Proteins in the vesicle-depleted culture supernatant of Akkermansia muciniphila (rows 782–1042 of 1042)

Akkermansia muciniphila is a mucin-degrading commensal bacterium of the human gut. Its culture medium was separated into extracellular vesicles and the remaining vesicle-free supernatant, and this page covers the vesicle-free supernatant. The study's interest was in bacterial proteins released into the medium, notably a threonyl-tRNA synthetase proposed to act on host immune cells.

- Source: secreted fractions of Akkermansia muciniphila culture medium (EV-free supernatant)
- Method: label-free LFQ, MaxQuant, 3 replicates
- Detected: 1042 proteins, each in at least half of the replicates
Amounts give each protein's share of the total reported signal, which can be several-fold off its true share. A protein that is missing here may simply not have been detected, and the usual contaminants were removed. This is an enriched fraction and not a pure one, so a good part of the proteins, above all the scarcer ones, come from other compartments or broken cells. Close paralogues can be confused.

lepA (Elongation factor 4): 60 ppm; Amuc_0967 (RNP-1 like RNA-binding protein): 60 ppm; rpmA (Large ribosomal subunit protein bL27): 60 ppm; Amuc_0179 (HAD-superfamily hydrolase, subfamily IA, variant 3): 59 ppm; Amuc_0250 (Uncharacterized protein): 59 ppm; nfo (Probable endonuclease 4): 59 ppm; murG (UDP-N-acetylglucosamine--N-acetylmuramyl-(pentapeptide) pyrophosphoryl-undecaprenol N-acetylglucosamine transferase): 58 ppm; Amuc_0073 (UBA/THIF-type NAD/FAD binding protein): 58 ppm; Amuc_1526 (Lipoate-protein ligase A-like protein): 58 ppm; Amuc_0977 (LysM domain-containing protein): 58 ppm; Amuc_0283 (Uncharacterized protein): 58 ppm; Amuc_1870 (Alpha-glucosidase): 57 ppm; Amuc_0520 (Uncharacterized protein): 56 ppm; Amuc_2028 (Transcriptional regulator, MarR family): 56 ppm; Amuc_0222 (Uncharacterized protein): 56 ppm; Amuc_0335 (ABC transporter related): 55 ppm; mnmE (tRNA modification GTPase MnmE): 55 ppm; rho (Transcription termination factor Rho): 55 ppm; Amuc_0469 (GCN5-related N-acetyltransferase): 54 ppm; nadK (NAD kinase): 54 ppm; Amuc_0106 (Beta-lactamase): 54 ppm; Amuc_0465 (Peptidase M23): 53 ppm; Amuc_0736 (Protein tyrosine phosphatase): 53 ppm; Amuc_1749 (Aminotransferase): 52 ppm; Amuc_1821 (Putative SAM-dependent methyltransferase): 52 ppm; Amuc_1487 (Aminotransferase class I and II): 52 ppm.
Amuc_0635 (Uncharacterized protein): 52 ppm; Amuc_0211 (Uracil-DNA glycosylase superfamily): 51 ppm; thiM (Hydroxyethylthiazole kinase): 51 ppm; Amuc_0374 (DNA polymerase III subunit alpha): 51 ppm; Amuc_0299 (Uncharacterized protein): 51 ppm; Amuc_0679 (ABC transporter related): 51 ppm; Amuc_1055 (Methylenetetrahydrofolate reductase): 50 ppm; Amuc_1972 (Adenine DNA glycosylase): 50 ppm; Amuc_1399 (Carbamoyltransferase): 50 ppm; Amuc_0205 (Biotin/acetyl-CoA-carboxylase ligase): 50 ppm; Amuc_1060 (Membrane-fusion protein-like protein): 50 ppm; Amuc_2173 (Redoxin domain protein): 49 ppm; Amuc_0937 (Metal dependent phosphohydrolase): 49 ppm; Amuc_1818 (PUA domain containing protein): 49 ppm; Amuc_1619 (Ribosomal L11 methyltransferase): 48 ppm; Amuc_0803 (Coagulation factor 5/8 type domain protein): 48 ppm; Amuc_0740 (Haloacid dehalogenase domain protein hydrolase): 48 ppm; Amuc_0572 (XRE family transcriptional regulator): 48 ppm; Amuc_2112 (Uncharacterized protein): 47 ppm; hldE (Bifunctional protein HldE): 47 ppm; Amuc_1561 (DNA helicase): 47 ppm; Amuc_1834 (Uncharacterized protein): 47 ppm; Amuc_0224 (Uncharacterized protein): 47 ppm; Amuc_0401 (Uncharacterized protein): 47 ppm; Amuc_1904 (DUF4398 domain-containing protein): 47 ppm; dtd (D-aminoacyl-tRNA deacylase): 46 ppm.
Amuc_0547 (Biopolymer transporter ExbD): 46 ppm; Amuc_0917 (Peptidase U32): 46 ppm; Amuc_0878 (Beta-lactamase domain protein): 46 ppm; nuoC (NADH-quinone oxidoreductase subunit C): 46 ppm; Amuc_1547 (Sialidase domain-containing protein): 45 ppm; Amuc_1811 (YhcH/YjgK/YiaL family protein): 45 ppm; Amuc_0690 (Peptidase_C39_2 domain-containing protein): 45 ppm; mnmG (tRNA uridine 5-carboxymethylaminomethyl modification enzyme MnmG): 44 ppm; Amuc_0966 (YkuD domain-containing protein): 44 ppm; Amuc_0242 (Pseudouridine synthase): 44 ppm; Amuc_1401 (Hydrogenase expression/formation protein HypD): 43 ppm; Amuc_2021 (NUDIX hydrolase): 43 ppm; Amuc_1847 (Deoxyguanosinetriphosphate triphosphohydrolase): 43 ppm; Amuc_1252 (Glutamine synthetase catalytic region): 43 ppm; Amuc_0356 (Lipoprotein): 42 ppm; Amuc_1110 (Two component transcriptional regulator, winged helix family): 42 ppm; Amuc_0333 (Chloramphenicol acetyltransferase): 41 ppm; rsmI (Ribosomal RNA small subunit methyltransferase I): 41 ppm; Amuc_0079 (Cobyrinic acid ac-diamide synthase): 41 ppm; rpmF (Large ribosomal subunit protein bL32): 41 ppm; Amuc_2048 (Putative PTS IIA-like nitrogen-regulatory protein PtsN): 41 ppm; mnmA (tRNA-specific 2-thiouridylase MnmA): 41 ppm; Amuc_1601 (Uncharacterized protein): 40 ppm; Amuc_1414 (Polysaccharide export protein): 40 ppm; Amuc_2059 (Bbp19-like phage domain-containing protein): 40 ppm; ispE (4-diphosphocytidyl-2-C-methyl-D-erythritol kinase): 39 ppm.
Amuc_0394 (Prepilin-type N-terminal cleavage/methylation domain-containing protein): 39 ppm; dxr (1-deoxy-D-xylulose 5-phosphate reductoisomerase): 39 ppm; Amuc_0960 (Putative rRNA methylase): 38 ppm; Amuc_0814 (Transferase hexapeptide repeat containing protein): 38 ppm; Amuc_1908 (Uncharacterized protein): 38 ppm; Amuc_0191 (DUF1573 domain-containing protein): 38 ppm; proB (Glutamate 5-kinase): 38 ppm; Amuc_2160 (Uncharacterized protein): 37 ppm; Amuc_0852 (Thioredoxin family protein): 37 ppm; Amuc_1392 (Beta-ketoacyl synthase): 37 ppm; Amuc_0996 (ABC transporter related): 37 ppm; Amuc_1575 (DEAD/DEAH box helicase domain protein): 36 ppm; nnrD (ADP-dependent (S)-NAD(P)H-hydrate dehydratase): 36 ppm; Amuc_1191 (Putative pre-16S rRNA nuclease): 35 ppm; bioD (ATP-dependent dethiobiotin synthetase BioD): 35 ppm; Amuc_2054 (C_GCAxxG_C_C family protein): 34 ppm; Amuc_0098 (Fmu (Sun) domain protein): 32 ppm; Amuc_1516 (Putative PAS/PAC sensor protein): 32 ppm; Amuc_1500 (Polysaccharide deacetylase): 32 ppm; Amuc_2164 (Glycoside hydrolase family 18): 32 ppm; Amuc_1080 (RNA methyltransferase, TrmH family, group 3): 31 ppm; xseA (Exodeoxyribonuclease 7 large subunit): 31 ppm; coaE (Dephospho-CoA kinase): 31 ppm; Amuc_0561 (Sun protein): 31 ppm; Amuc_0425 (Signal recognition particle-docking protein FtsY): 31 ppm; Amuc_1544 (Lipolytic protein G-D-S-L family): 31 ppm.
Amuc_1919 (Nucleotidyl transferase): 30 ppm; Amuc_2077 (Polysaccharide export protein): 30 ppm; Amuc_0126 (Uncharacterized protein): 30 ppm; Amuc_0481 (Lipoprotein): 29 ppm; rplP (Large ribosomal subunit protein uL16): 29 ppm; Amuc_1669 (Beta-N-acetylhexosaminidase): 29 ppm; Amuc_0501 (TDP-4-keto-6-deoxy-D-glucose transaminase): 28 ppm; Amuc_2081 (Glycosyl transferase family 2): 28 ppm; mutS (DNA mismatch repair protein MutS): 28 ppm; Amuc_0858 (Cyclic nucleotide-binding protein): 28 ppm; Amuc_1386 (Dihydropteroate synthase): 28 ppm; coaX (Type III pantothenate kinase): 28 ppm; Amuc_0976 (Uncharacterized protein): 28 ppm; Amuc_1985 (Uncharacterized protein): 28 ppm; pyrD (Dihydroorotate dehydrogenase (quinone)): 28 ppm; hflX (GTPase HflX): 27 ppm; Amuc_2178 (Amino-acid N-acetyltransferase): 27 ppm; Amuc_1288 (Peptidase U32): 27 ppm; Amuc_0471 (Phosphopantothenate--cysteine ligase): 27 ppm; Amuc_0616 (Protein serine/threonine phosphatase): 27 ppm; Amuc_0350 (Putative ATP-binding protein): 26 ppm; Amuc_1725 (Acyl-ACP thioesterase): 26 ppm; rsgA (Small ribosomal subunit biogenesis GTPase RsgA): 26 ppm; Amuc_1945 (Uncharacterized protein): 26 ppm; Amuc_1306 (Phosphate-binding protein): 25 ppm; Amuc_1996 (Peptidase M15C domain-containing protein): 25 ppm.
Amuc_1101 (Cell division protein FtsA): 25 ppm; Amuc_1517 (RNA polymerase, sigma-24 subunit, ECF subfamily): 25 ppm; Amuc_1542 (Pyruvate formate-lyase-activating enzyme): 25 ppm; Amuc_0612 (DNA polymerase III delta subunit): 25 ppm; Amuc_0875 (Glycoside hydrolase family 16): 25 ppm; ruvC (Crossover junction endodeoxyribonuclease RuvC): 24 ppm; miaA (tRNA dimethylallyltransferase): 23 ppm; Amuc_1139 (Uncharacterized protein): 23 ppm; Amuc_1391 (Abhydrolase family protein): 23 ppm; Amuc_0341 (Lipoprotein): 23 ppm; Amuc_1991 (DNA-3-methyladenine glycosylase I): 23 ppm; Amuc_0491 (Sulfatase): 23 ppm; Amuc_0149 (Metallophosphoesterase): 22 ppm; Amuc_0100 (NUDIX hydrolase): 22 ppm; nuoD (NADH-quinone oxidoreductase subunit D): 22 ppm; Amuc_1594 (NCAIR mutase (PurE)-related protein-like protein): 22 ppm; Amuc_0565 (Sulfatase): 22 ppm; Amuc_1836 (RNA polymerase, sigma-24 subunit, ECF subfamily): 22 ppm; Amuc_1815 (Beta-N-acetylhexosaminidase): 22 ppm; Amuc_0682 (OmpA/MotB domain protein): 21 ppm; Amuc_1579 (Uncharacterized protein): 21 ppm; Amuc_0343 (Thiol:disulfide interchange protein-like protein): 21 ppm; tsaD (tRNA N6-adenosine threonylcarbamoyltransferase): 21 ppm; Amuc_1852 (Oligopeptide/dipeptide ABC transporter, ATPase subunit): 21 ppm; Amuc_1368 (Uncharacterized protein): 21 ppm; Amuc_1179 (ABC transporter related): 20 ppm.
Amuc_0668 (Uncharacterized protein): 20 ppm; Amuc_1679 (Xylose isomerase domain protein TIM barrel): 20 ppm; trmD (tRNA (guanine-N(1)-)-methyltransferase): 20 ppm; Amuc_0868 (Beta-hexosaminidase Amuc_0868): 20 ppm; prmC (Release factor glutamine methyltransferase): 20 ppm; Amuc_1160 (Aldo/keto reductase): 20 ppm; Amuc_0409 (Putative substrate-binding protein of aliphatic sulfonate ABC transporter): 20 ppm; Amuc_0008 (Pseudouridine synthase): 19 ppm; Amuc_0811 (DNA polymerase III, delta subunit): 19 ppm; Amuc_2066 (Aldehyde Dehydrogenase): 19 ppm; Amuc_1267 (Uncharacterized protein): 19 ppm; Amuc_1275 (Uncharacterized protein): 19 ppm; Amuc_1361 (Transcriptional regulator, XRE family): 19 ppm; Amuc_0670 (Trypsin-like protein serine protease typically periplasmic contain C-terminal PDZ domain-like protein): 19 ppm; rlmN (Probable dual-specificity RNA methyltransferase RlmN): 19 ppm; Amuc_1427 (Histidinol-phosphatase): 18 ppm; Amuc_1075 (ATP-dependent DNA helicase, RecQ family): 18 ppm; Amuc_1423 (SHD1 domain-containing protein): 18 ppm; Amuc_1549 (Cof-like hydrolase): 18 ppm; Amuc_0965 (Tetratricopeptide repeat protein): 18 ppm; Amuc_2126 (PEP-CTERM sorting domain-containing protein): 18 ppm; Amuc_1636 (Polynucleotide adenylyltransferase/metal dependent phosphohydrolase): 18 ppm; Amuc_1066 (Uncharacterized protein): 17 ppm; Amuc_1099 (Uncharacterized protein): 17 ppm; Amuc_0922 (Metallophosphoesterase): 17 ppm; Amuc_0475 (Methyltransferase): 17 ppm.
Amuc_1017 (AB hydrolase-1 domain-containing protein): 16 ppm; Amuc_0495 (Uncharacterized protein): 16 ppm; Amuc_1027 (ABC transporter related): 16 ppm; Amuc_0442 (Glycosyl transferase group 1): 16 ppm; Amuc_1413 (Capsular exopolysaccharide family): 16 ppm; Amuc_1072 (UDP-galactopyranose mutase): 16 ppm; Amuc_0055 (ABC transporter related): 16 ppm; Amuc_1824 (DUF1573 domain-containing protein): 16 ppm; Amuc_1722 (Outer membrane autotransporter barrel domain protein): 16 ppm; tmk (Thymidylate kinase): 15 ppm; Amuc_1656 (Uncharacterized protein): 15 ppm; Amuc_1283 (Outer membrane autotransporter barrel domain protein): 15 ppm; Amuc_0158 (CN hydrolase domain-containing protein): 15 ppm; Amuc_1574 (Putative tRNA (cytidine(34)-2-O)-methyltransferase): 15 ppm; Amuc_1530 (Uncharacterized protein): 14 ppm; Amuc_1197 (Helicase c2): 14 ppm; Amuc_0196 (Serine/threonine protein kinase): 14 ppm; Amuc_1419 (TraB/GumN family protein): 14 ppm; gatC (Aspartyl/glutamyl-tRNA(Asn/Gln) amidotransferase subunit C): 13 ppm; Amuc_0311 (Signal transduction histidine kinase, nitrogen specific, NtrB): 13 ppm; Amuc_0208 (Glucose-1-phosphate thymidylyltransferase): 13 ppm; Amuc_1571 (Peptidase M22 glycoprotease): 13 ppm; Amuc_2089 (Glycosyl transferase group 1): 12 ppm; Amuc_1464 (Squalene/phytoene synthase): 12 ppm; Amuc_1259 (Lipolytic protein G-D-S-L family): 12 ppm; Amuc_1678 (Adenosylcobinamide kinase): 12 ppm.
Amuc_0408 (ABC transporter related): 12 ppm; Amuc_1365 (Uncharacterized protein): 12 ppm; Amuc_1313 (Metal dependent phosphohydrolase): 12 ppm; Amuc_0325 (Site-specific DNA-methyltransferase (cytosine-N(4)-specific)): 12 ppm; Amuc_1117 (Biotin and thiamin synthesis associated): 12 ppm; Amuc_0971 (DNA helicase): 12 ppm; Amuc_0675 (Cobalamin biosynthesis protein CbiX): 12 ppm; Amuc_0605 (UvrB/UvrC protein): 11 ppm; Amuc_1315 (DUF1848 domain-containing protein): 11 ppm; Amuc_1246 (PA14 domain-containing protein): 11 ppm; Amuc_1421 (Non-specific serine/threonine protein kinase): 11 ppm; Amuc_0801 (Cupin 2 conserved barrel domain protein): 11 ppm; Amuc_0373 (GCN5-related N-acetyltransferase): 11 ppm; Amuc_0593 (Phospholipid/glycerol acyltransferase): 11 ppm; Amuc_1731 (Uncharacterized protein): 10 ppm; Amuc_0842 (Zinc finger SWIM domain protein): 10 ppm; Amuc_0884 (DUF1009 domain-containing protein): 10 ppm; Amuc_1537 (Outer membrane autotransporter barrel domain protein): 10 ppm; priA (Primosomal protein N): 10 ppm; Amuc_0618 (Methyltransferase type 11): 10 ppm; Amuc_1791 (Peptidase S1 and S6 chymotrypsin/Hap): 9.9 ppm; Amuc_1677 (Type III restriction protein res subunit): 9.3 ppm; Amuc_0103 (ABC transporter related): 9.3 ppm; Amuc_2087 (Alpha-1,2-fucosyltransferase): 9.2 ppm; Amuc_0137 (SLA1 homology domain-containing protein): 9.1 ppm; Amuc_0444 (Serine-type D-Ala-D-Ala carboxypeptidase): 9 ppm.
Amuc_2084 (Glycosyl transferase group 1): 8.9 ppm; Amuc_1988 (Uncharacterized protein): 8.9 ppm; Amuc_0403 (ABC transporter related): 8.6 ppm; Amuc_1917 (PfkB domain protein): 8.2 ppm; Amuc_0478 (PPK2 domain-containing protein): 8.2 ppm; Amuc_1053 (Outer membrane protein assembly complex, YaeT protein): 8.2 ppm; Amuc_0537 (Peptidase M42 family protein): 7.7 ppm; Amuc_0541 (Ribonuclease, Rne/Rng family): 7.5 ppm; rnr (Ribonuclease R): 7.5 ppm; Amuc_0369 (Beta-N-acetylhexosaminidase): 7.3 ppm; Amuc_0441 (Nucleoside-diphosphate sugar epimerase): 6.8 ppm; Amuc_1633 (Helicase ATP-dependent domain protein): 6.6 ppm; Amuc_2151 (SAM-dependent methyltransferase): 6.4 ppm; Amuc_0366 (Transcriptional regulator, NifA subfamily, Fis Family): 6.2 ppm; Amuc_0427 (Replicative DNA helicase): 6.1 ppm; Amuc_1034 (Thioredoxin-like_fold domain-containing protein): 6.1 ppm; dnaG (DNA primase): 6 ppm; Amuc_1768 (ApaG domain-containing protein): 6 ppm; Amuc_2095 (PS_pyruv_trans domain-containing protein): 5.4 ppm; Amuc_1720 (AMP-dependent synthetase and ligase): 5.2 ppm; Amuc_1377 (DNA helicase): 4.7 ppm; Amuc_0128 (DNA topoisomerase (ATP-hydrolyzing)): 4.5 ppm; Amuc_1519 (Helicase domain protein): 4.2 ppm; Amuc_1747 (Cytidyltransferase-related domain protein): 4.2 ppm; Amuc_0753 (Glycosyl transferase family 8): 4.1 ppm; Amuc_0788 (Mg chelatase, subunit ChlI): 3.9 ppm.
Amuc_1581 (Glycosyl transferase family 2): 3.6 ppm.